SEC14L1 SEC14-like protein 1 in Homo sapiens

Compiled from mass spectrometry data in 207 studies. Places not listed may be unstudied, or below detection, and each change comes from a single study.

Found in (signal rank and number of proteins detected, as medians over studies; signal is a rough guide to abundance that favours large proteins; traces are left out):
* SU-DIPGXIII cells; no. 610 of 2600 (1 study)
* CHLA-266 cells; no. 800 of 2700 (1 study)
* 1321N1 cells; no. 2700 of 11000 (1 study)
* MIA PaCa-2 cells; no. 2200 of 7000 (3 studies, 1400 to 2400)
* H1299 cells; no. 2500 of 7500 (2 studies, 1500 to 3500)
* Huh7 cells (Homo sapiens with MERS coronavirus); no. 2400 of 6900 (1 study)
* HCCLM3 cells; no. 2300 of 5800 (1 study)
* JJN-3 cells; no. 2800 of 8400 (1 study)
* Huh7 cells; no. 2900 of 9000 (4 studies, 2400 to 4500)
* BT-549 cells; no. 2700 of 7500 (1 study)
* OCI-Ly1 cells; no. 3000 of 7900 (1 study)
* bone marrow mesenchymal stem cells; no. 2500 of 5500 (2 studies, 2400 to 2600)
* brain microvascular endothelial cells; no. 2700 of 6500 (2 studies, 2600 to 2900)
* Ramos cells; no. 2600 of 5500 (4 studies, 2400 to 4400)
* liver sinusoidal endothelial cells; no. 2900 of 6800 (1 study)
* MEL202 R625G-DEG cells; no. 3200 of 7900 (1 study)
* sperm; no. 2500 of 5000 (4 studies, 960 to 3300)
* coronary artery endothelial cells; no. 2000 of 3100 (1 study)
* HFFF-TERT fibroblasts (Homo sapiens with human cytomegalovirus); no. 3200 of 7300 (1 study)
* osteoblasts; no. 3100 of 7100 (1 study)
* MM.1S cells; no. 2900 of 6100 (4 studies, 2700 to 3300)
* Flp-In 293 cells; no. 3300 of 7700 (1 study)
* LS180 cells; no. 4000 of 11000 (1 study)
* kidney cortex; no. 3200 of 6200 (1 study)
* MelJuSo cells; no. 3400 of 6700 (1 study)
* hTERT RPE-1 cells; no. 3500 of 7100 (1 study)
* GAMG cells; no. 3500 of 7000 (2 studies, 3300 to 3800)
* cancer cell lines; no. 3600 of 7300 (1 study)
* cholangiocytes; no. 3700 of 7500 (1 study)
* kidney tubular epithelial cells; no. 4200 of 9200 (1 study)
* endothelial cells; no. 2900 of 4300 (1 study)
* giant cell tumor of bone cells; no. 3700 of 7000 (1 study)
* induced pluripotent stem cells; no. 3900 of 7800 (5 studies, 3100 to 5500)
* melanoma cells; no. 3900 of 7400 (1 study)
* mammary xenograft tumor (Homo sapiens with Mus musculus); no. 4100 of 8300 (1 study)
* MDA-MB-231 cells; no. 4400 of 9300 (5 studies, 3300 to 6300)
* A549 cells; no. 3900 of 7500 (3 studies, 3700 to 4200)
* patient-derived tumoroids; no. 3700 of 6600 (1 study)
* HFFF-TERT fibroblasts (Homo sapiens with Human betaherpesvirus 5); no. 3600 of 6200 (1 study)
* HepG2 cells; no. 4100 of 8000 (10 studies, middle half 3500 to 4800)
* MCF7 cells; no. 4000 of 7800 (10 studies, middle half 3800 to 4400)
* Jurkat cells; no. 4000 of 7700 (1 study)
* KBM-7 cells; no. 4000 of 7500 (1 study)
* osteosarcoma cells; no. 3900 of 7100 (1 study)
* LX-2 cells; no. 4000 of 7300 (2 studies, 2700 to 5200)
* MDA-MB-468 cells; no. 4800 of 11000 (1 study)
* LPS141 cells; no. 4200 of 8200 (1 study)
* Ewing sarcoma cells; no. 4000 of 7300 (1 study)
* blood outgrowth endothelial cells; no. 4300 of 8300 (1 study)
* mesangial cells; no. 3900 of 6800 (1 study)
* UM-UC-3 cells; no. 3400 of 5200 (1 study)
* cardiac endothelial cells; no. 4300 of 8400 (1 study)
* Huh7 cells (Homo sapiens with SARS coronavirus); no. 3800 of 6500 (1 study)
* renal proximal tubular epithelial cells (Homo sapiens with BK polyomavirus); no. 4100 of 7500 (1 study)
* Hep3B2.1-7 cells; no. 3900 of 6600 (1 study)
* foreskin fibroblasts; no. 4500 of 9000 (1 study)
* 1BR3-hTERT cells; no. 4100 of 7400 (1 study)
* SNU-423 cells; no. 3900 of 6600 (1 study)
* iPSC-derived neurons; no. 4400 of 8200 (2 studies, 3200 to 5600)
* renal proximal tubular epithelial cells; no. 4200 of 7500 (1 study)
* dermal microvascular endothelial cells; no. 4000 of 6700 (2 studies, 3900 to 4200)
* SUM159PT cells; no. 4200 of 7200 (1 study)
* glioblastoma cells; no. 4600 of 8700 (2 studies, 3900 to 5300)
* bronchial epithelial cells (Homo sapiens with Severe acute respiratory syndrome coronavirus 2); no. 3600 of 5400 (1 study)
* RKO cells; no. 3800 of 5900 (1 study)
* QBI-293 cells; no. 4200 of 7000 (1 study)
* HAP1 cells; no. 4500 of 8100 (2 studies, 3500 to 5500)
* pancreas; no. 4000 of 6200 (1 study)
* BJ-5ta cells; no. 4000 of 6400 (1 study)
* lung endothelial cells; no. 4700 of 8500 (1 study)
* bronchial epithelial cells (Homo sapiens with Severe acute respiratory syndrome-related coronavirus); no. 3800 of 5400 (1 study)
* T47D cells; no. 4200 of 6900 (1 study)
* A2780 cells; no. 4500 of 7600 (2 studies, 3800 to 5100)
* K029A cells; no. 4200 of 6600 (1 study)
* soleus muscle; no. 3900 of 5800 (1 study)
* IMR-90 cells; no. 4400 of 7500 (1 study)
* bronchial epithelial cells; no. 3800 of 5500 (1 study)
* kidney endothelial cells; no. 4800 of 8500 (1 study)
* SW480 cells; no. 4600 of 7700 (2 studies, 4200 to 4900)
* embryonic stem cells; no. 4400 of 7100 (2 studies, 3100 to 5700)
* endothelial colony forming cells; no. 4800 of 8300 (1 study)
* cultured breast cell line; no. 4400 of 6900 (1 study)
* MCF10A cells; no. 4800 of 8400 (2 studies, 4100 to 5600)
* NCI-H929 cells; no. 4900 of 8500 (1 study)
* GSC456 glioblastoma stem cells; no. 4500 of 7000 (1 study)
* THP-1 macrophages; no. 4500 of 7100 (1 study)
* aortic endothelial cells; no. 5000 of 8600 (1 study)
* fibroblasts; no. 4400 of 6800 (1 study)
* SH-SY5Y cells; no. 5000 of 8700 (5 studies, 4500 to 6300)
* HUVEC; no. 4300 of 6500 (3 studies, 3900 to 4700)
* HCT116 cells; no. 5400 of 9900 (2 studies, 5300 to 5500)
* SW1463 cells; no. 5000 of 8600 (1 study)
* iPSC-derived endothelial cells; no. 4400 of 6700 (1 study)
* PANC-1 cells; no. 4600 of 7200 (4 studies, 3500 to 5700)
* trophectoderm-like cells; no. 5000 of 8600 (1 study)
* induced neurons; no. 5100 of 8700 (2 studies, 4900 to 5300)
* brain endothelial cells; no. 5000 of 8500 (1 study)
* Calu-3 cells (Homo sapiens with Severe acute respiratory syndrome coronavirus 2); no. 4700 of 7400 (1 study)
* liver endothelial cells; no. 5000 of 8400 (1 study)
* A375 cells; no. 5200 of 9000 (1 study)
* retinal pigment epithelium; no. 4700 of 7100 (1 study)
* HFFF2 cells; no. 4500 of 6700 (1 study)
* U2OS cells; no. 5000 of 8000 (5 studies, 3400 to 5800)
* placenta barrier model; no. 4700 of 7000 (1 study)
* HT-29 cells; no. 5400 of 9400 (2 studies, 4900 to 6000)
* OPM-2 cells; no. 5100 of 8100 (1 study)
* ARPE-19 cells; no. 5100 of 8300 (1 study)
* LM2 cells; no. 4800 of 7400 (1 study)
* iPSC-derived dopaminergic neurons; no. 5300 of 8800 (1 study)
* SaOS-2 cells; no. 4800 of 7000 (1 study)
* THP-1 macrophages (Homo sapiens with Vaccinia virus); no. 4900 of 7200 (1 study)
* HEK293T cells; no. 5400 of 8700 (4 studies, 4300 to 6200)
* NB1 cells; no. 5300 of 8300 (2 studies, 3600 to 7000)
* SK-MEL-28 cells; no. 6000 of 11000 (1 study)
* MCF7 and T47D cells; no. 5000 of 7400 (1 study)
* iPSC-derived astrocytes (Homo sapiens with JC polyomavirus); no. 5100 of 7600 (1 study)
* T-REx-293 cells; no. 5500 of 8900 (1 study)
* lymphoma cell lines; no. 5600 of 9100 (1 study)
* MV4-11 cells; no. 5100 of 7400 (1 study)
* BLM cells; no. 5300 of 7700 (1 study)
* HEK293 cells; no. 5500 of 8200 (4 studies, 4900 to 5600)
* LP-1 cells; no. 5400 of 8100 (1 study)
* iPSC-derived macrophages; no. 5800 of 9100 (1 study)
* HT-1080 cells; no. 5600 of 8500 (2 studies, 5500 to 5700)
* NALM-6 cells; no. 5500 of 8100 (1 study)
* HMC3 cells; no. 5500 of 8200 (1 study)
* cultured cancer cells; no. 5600 of 8300 (1 study)
* prostate cancer cells; no. 6100 of 9600 (1 study)
* D283 Med cells; no. 6100 of 9600 (1 study)
* PSN1 cells; no. 6000 of 8900 (1 study)
* head and neck squamous cell carcinoma tumor; no. 6300 of 9200 (1 study)
* colorectal tumor; no. 6600 of 10000 (1 study)
* PC-3 cells; no. 6300 of 9000 (1 study)
* embryoid bodies; no. 6600 of 9500 (1 study)

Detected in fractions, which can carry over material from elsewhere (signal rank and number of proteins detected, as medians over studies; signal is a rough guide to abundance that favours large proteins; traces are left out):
* plasma cells, cell surface; no. 860 of 3500 (1 study)

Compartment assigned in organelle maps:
* cytosol; NCI-H2009 cells
* Golgi apparatus; iNeurons

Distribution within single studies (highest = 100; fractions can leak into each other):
* SK-BR-3 cells 100, LCC2 cells 84, HCC1954 cells 79, MCF7 cells 61, down to HCC70 cells 35
* T47D cells 100, HCC38 cells 94, MDA-MB-157 cells 88, HCC1419 cells 86, down to SUM149PT cells 32
* liver sinusoidal endothelial cells 100, Kupffer cells 8
* foreskin fibroblasts 100, embryonic stem cells 53, embryoid bodies 47
* SH-4 cells 100, SK-MEL-1 cells 87, SK-MEL-3 cells 9, G-361 cells 5, down to A375 cells 3
* COG-LL-356h cells 100, DND-41 cells 74, CCRF-SB cells 69, BE-13 cells 67, down to MHH-CALL-2 cells 22
* RPE1 cells 100, HEK293T cells 94, U2OS cells 88, HCT116 cells 40
* HLE cells 100, Huh7 cells 67, HLF cells 45, HepG2 cells 32, down to HuH-6 cells 9
* MCF7 cells 100, LPS141 cells 97, BLM cells 46, NCI-H2030 cells 34, down to NCI-H1975 cells 19
* HLE cells 100, Huh7 cells 67, HLF cells 44, HepG2 cells 32, down to Huh-6 cells 9
* NOMO-1 cells 100, MOLM-16 cells 33, K562 cells 31

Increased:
* primary chronic lymphocytic leukemia B cells from peripheral blood of patients, cultured ex vivo; 24 h after BCR stimulation vs before stimulation: quantified only in 24 h (n=6)
* cultured human cells (FamC set); Torin plus ATR inhibitor vs Torin alone: 1.8× (n=4)
* cultured human cells (FamB set); Torin plus ATR inhibitor vs Torin alone: 1.6× (n=4)
* FACS-sorted erythroid cells from in vitro differentiation of human CD34+ hematopoietic stem and progenitor cells; orthochromatic stage vs polychromatophilic stage: 2.1× (n=4)
* human HT-1080 fibrosarcoma cells; elesclomol with CuCl2 vs vehicle (DMSO): 2× (n=3)
* human hiPSC-derived Ngn2-induced neurons vs human hiPSCs; Ngn2-induced neurons (18 days) vs hiPSCs: 3.5× (n=2)
* human iPSC-derived endothelial cells vs human induced pluripotent stem cells; iPSC-derived endothelial cells (day 21) vs undifferentiated iPSCs: 3.4× (n=3)
* human Ff-I01 iPSCs differentiated into hepatocyte-like cells in 2D culture; day 11 of differentiation vs day 0 iPSCs: 1.5× (n=3)
* human Ff-I01 iPSCs differentiated into hepatocyte-like cells in 2D culture; day 13 of differentiation vs day 0 iPSCs: 2.6× (n=3)
* human Ff-I01 iPSCs differentiated into hepatocyte-like cells in 2D culture; day 17 of differentiation vs day 0 iPSCs: 2.7× (n=2)
* human Ff-I01 iPSCs differentiated into hepatocyte-like cells in 2D culture; day 21 of differentiation vs day 0 iPSCs: 4.2× (n=3)
* human K562 leukemia cells; CDS2 knockout vs control sgRNA: 3.8× (n=4)
* human MCF-7 breast cancer cells; FGF2 (24 h) vs control: quantified only in FGF2 24 h (n=3)
* human MCF-7 breast cancer cells; FGF4 (24 h) vs control: quantified only in FGF4 24 h (n=3)
* human MDA-MB-231 breast cancer cells; palbociclib (7 days) vs DMSO, in serum-containing medium: 1.5× (n=2)
* human SH-SY5Y neuroblastoma cells; differentiated vs undifferentiated, wild type: quantified only in Diff WT (n=3)
* human SK-N-BE2 neuroblastoma cells expressing Cas9; MPP8 knockout vs non-targeting control: 1.5× (n=3)
* human SW620 colorectal adenocarcinoma cells vs human SW480 colorectal adenocarcinoma cells; SW620 vs SW480 cells: 1.3× (n=3)
* human umbilical vein endothelial cells (HUVEC) cultured under flow or static conditions; laminar shear stress vs static: 2.8× (n=4)
* human umbilical vein endothelial cells (HUVEC) cultured under flow or static conditions; oscillatory shear stress vs static: 3.4× (n=4)
* human UM-Chor1 chordoma cells expressing Cas9; TBXT-inhibiting DARPin D4 vs control DARPin E3_5, both with non-targeting sgRNA: 1.8× (n=3)
* human VCaP prostate cancer cells after 2 days in hormone-deprived medium; 1 nM R1881 for 14 h vs DMSO: 1.6× (n=3)
* human VCaP prostate cancer cells after 2 days in hormone-deprived medium; 1 nM R1881 for 28 h vs DMSO: 1.6× (n=3)

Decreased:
* human A375 melanoma cells; riboflavin-deficient vs 1 µM riboflavin medium, 144 h: 1.7× (n=5)
* human A549-ACE2 cells; SARS-CoV-2 infection (24 h) vs uninfected: 1.4× (n=2)
* human ALL-SIL T-cell acute lymphoblastic leukemia cells; triciribine (6 h) vs DMSO (6 h): 1.4× (n=4)
* human Calu-3 lung adenocarcinoma cells; ancestral SARS-CoV-2 (7 days) vs UV-inactivated ancestral virus: 1.5× (n=3)
* human Calu-3 lung adenocarcinoma cells; ancestral SARS-CoV-2 (7 days) vs not infected: 1.5× (n=3)
* human Calu-3 lung adenocarcinoma cells; alpha variant SARS-CoV-2 (7 days) vs not infected: 1.5× (n=3)
* cultured human cells (FamC set); Torin vs DMSO: 1.5× (n=4)
* cultured human cells (FamC set); Torin plus CK2 inhibitor vs Torin alone: 2.2× (n=4)
* cultured human cells (FamB set); Torin vs DMSO: 1.6× (n=4)
* cultured human cells (FamB set); Torin plus CK2 inhibitor vs Torin alone: 2.3× (n=4)
* human neural stem cells differentiated in culture for 14 days vs human neural stem cells in culture; 14 days of differentiation (PBS) vs undifferentiated: 2.5× (n=3)
* human HCT-116 colon cancer cells; CB039 (24 h) vs DMSO: 1.9× (n=4)
* human HCT116 cells with auxin-inducible degron-tagged UPF1; auxin-induced UPF1 depletion (15 h) vs DMSO: 1.7× (n=5)
* human HCT116 cells with auxin-inducible degron-tagged UPF1; auxin-induced UPF1 depletion (18 h) vs DMSO: 1.6× (n=5)
* human HEK293 wild-type cells; hypoxia (1% O2, 1 week) vs normoxia (21% O2): quantified only in Normoxia (n=3)
* human HEK cells with inducible His-tagged AFG3L2; doxycycline-induced AFG3L2 E408Q vs uninduced (DMSO): 1.7× (n=5)
* human HEK cells with inducible His-tagged SPG7; doxycycline-induced SPG7 E409Q vs uninduced (DMSO): 2.3× (n=5)
* human HEK293T cells; DMAC1 knockout vs wild type: quantified only in wild type (n=3)
* human HEK293T cells; NDUFB10 knockout vs wild type: quantified only in wild type (n=3)
* human HEK293T cells; TIMMDC1 knockout vs wild type: 1.7× (n=3)
* human HEK293T cells; MARCHF6 knockout vs non-targeting control: 1.7× (n=3)
* human HepG2 hepatoma cells; diclofenac plus interleukin-6 vs interleukin-6 alone: 1.6× (n=3)
* NP-40-insoluble fraction of human IMR90 lung fibroblasts; replicative senescent vs proliferative, both ATP-supplemented: 1.5× (n=4)
* proliferative early-passage human IMR90 lung fibroblasts; DMAG-17 (3 days) vs untreated: 2.3× (n=3)
* induced hepatocytes differentiated from human iPSCs in culture vs human induced pluripotent stem cells; induced hepatocytes vs iPSCs, both control: quantified only in iPSC control (n=5)
* H9 human embryonic stem cells differentiating into induced neurons by NGN2 induction; day 1 vs day 0 of neuronal differentiation: 1.4× (n=2)
* H9 human embryonic stem cells differentiating into induced neurons by NGN2 induction; day 4 vs day 0 of neuronal differentiation: 2.1× (n=2)
* H9 human embryonic stem cells differentiating into induced neurons by NGN2 induction; day 6 vs day 0 of neuronal differentiation: 2× (n=2)
* H9 human embryonic stem cells differentiating into induced neurons by NGN2 induction; day 8 vs day 0 of neuronal differentiation: 1.8× (n=2); this study has 2 more such comparisons
* human iPSC-derived cells carrying doxycycline-inducible NGN2, cultured feeder-free; day 7 of neuronal induction vs undifferentiated iPSCs: 2.3× (n=3)
* human iPSC-derived cells carrying doxycycline-inducible NGN2, cultured feeder-free; day 14 of neuronal induction vs undifferentiated iPSCs: 2.5× (n=3)
* human induced pluripotent stem cells 201B7 vs human dermal fibroblasts HDF1388 in culture; iPSC 201B7 vs parental dermal fibroblasts: 5.2× (n=3)
* human KOLF2.1J iPSCs differentiated into neurons in culture; day 7 of neuronal differentiation vs undifferentiated iPSCs: 1.5× (n=5)
* human NGN3-inducible iPSC-derived neurons (NGN3m line) differentiated in culture; day 5 vs day 3 of doxycycline-induced NGN3 differentiation: 1.8× (n=3)
* human K029A melanoma cells; chronic BRAF-inhibitor resistant vs parental, both DMSO-treated: 1.5× (n=3)
* human LNCaP cells; compound T (48 h) vs DMSO: 1.5× (n=3)
* human MDA-MB-231 breast cancer cells; CD44 siRNA knockdown vs control: 1.3× (n=3)
* human MDA-MB-231 triple-negative breast cancer cells; TR-57 (150 nM, 48 h) vs DMSO vehicle: 2.7× (n=11)
* human MM1.S multiple myeloma cells; dexamethasone plus spironolactone 10 µM vs solvent control: 2.3× (n=4)
* human MM.1S multiple myeloma cells; E14 (1 µM, 18 h) vs DMSO: 3.1× (n=4)
* human NCI-H1944 lung adenocarcinoma cells; IFN-γ (48 h) vs no IFN-γ, both with negative control siRNA: 1.4× (n=3)
* human NCI-H1944 lung adenocarcinoma cells; IFN-γ (48 h) vs no IFN-γ, both with PTP4A1 siRNA: 1.4× (n=3)
* human OMM2.5 uveal melanoma cells expressing Cas9 with a doxycycline-inducible CDS2 sgRNA; doxycycline-induced CDS2 knockout vs DMSO vehicle: 1.6× (n=3)
* human PaTu-8902 pancreatic cancer cells; 500 nM brequinar (7 days) vs DMSO: 3× (n=3)
* human PaTu-8902 pancreatic cancer cells; 5 uM brequinar (7 days) vs DMSO: 4.7× (n=3)
* human PC3 cells; compound T (48 h) vs DMSO: 2.3× (n=3)
* human RPE1 cells arrested in G1 with palbociclib; palbociclib 6 days vs 2 days: 2.3× (n=3)
* patient-derived SU-DIPGXIII diffuse midline glioma cells; FB23-2 (8 µM, 24 h) vs DMSO: quantified only in DMSO control (n=3)
* human SW1222 colorectal cancer cells; acidic pH 6.4 vs pH 7.4, both in hypoxia: 1.8× (n=3)
* in vitro stimulated primary human T cells; chronic vs acute stimulation at day 8: 4.5× (n=3)
* human naive pluripotent stem cells differentiated in 2D culture toward trophectoderm; 2% DMSO vs N2B27 medium without DMSO: 2.4×

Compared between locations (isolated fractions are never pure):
* Homo sapiens; foreskin fibroblasts vs H9 embryonic stem cells: 1.9× higher (n=3)
* Homo sapiens; foreskin fibroblasts vs HS980 embryonic stem cells: 1.4× higher (n=3)
* Homo sapiens; HepG2 cells vs PH5CH hepatocytes: 2.2× higher (n=3)
* Homo sapiens; HLE cells vs PH5CH hepatocytes: 5.6× higher (n=3)

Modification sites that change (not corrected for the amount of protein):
* S224 phosphorylation (Q92503): human PANC-1 pancreatic carcinoma cells; vvDD-IL2 vaccinia virus infection vs mock: 1.3× higher (n=4)
* S578 phosphorylation (Q92503): human hepatocellular carcinoma cells, phosphopeptide-enriched; glucagon vs vehicle: 12× higher (n=4)
* S578 phosphorylation (Q92503): human MIA PaCa-2 cells; 10% serum (10 min) vs untreated: 2.6× higher (n=4)
* S578 phosphorylation (Q92503): human OVCAR5 ovarian cancer cells; cisplatin for 24 h vs untreated, V5 control cells: 1.8× higher (n=4)
* S578 phosphorylation (Q92503): human OVCAR5 ovarian cancer cells; cisplatin for 24 h vs untreated, V5-CT45 cells: 1.8× higher (n=4)
* S648 phosphorylation (Q92503): human cardiac myocytes (HCM) in culture; 10% serum (10 min) vs untreated: 3.4× lower (n=4)
* S648 phosphorylation (Q92503): human ML-1 cells; 10% serum (10 min) vs untreated: 35× lower (n=4)
* T234 phosphorylation (Q92503): human A549 cells; HBSS starvation (1 h) vs fed DMEM: 2.1× lower (n=6)
* T234 phosphorylation (Q92503): human NCI-H358 lung cancer cells; MRTX1257 (24 h) vs DMSO: 1.9× lower (n=4)
* T234 phosphorylation (Q92503): human HMEC-1 microvascular endothelial cells; cardiac progenitor cell EVs (30 min) vs PBS: 2.4× higher (n=3)
* T234 phosphorylation (Q92503): human HMEC-1 microvascular endothelial cells; calcium ionophore-derived EVs (30 min) vs PBS: 2× lower (n=3)
* T234 phosphorylation (Q92503): human MM.1S multiple myeloma cells; z-VAD-FMK added to carfilzomib vs carfilzomib alone: 1.9× higher (n=3)
* T234 phosphorylation (Q92503): human PANC-1 pancreatic carcinoma cells; vvDD-IL2 vaccinia virus infection vs mock: 1.9× lower (n=4)
* T234 phosphorylation (Q92503): human SW-480 colorectal adenocarcinoma cells; LB-100 (4 µM, 12 h) vs untreated: 1.5× lower (n=4)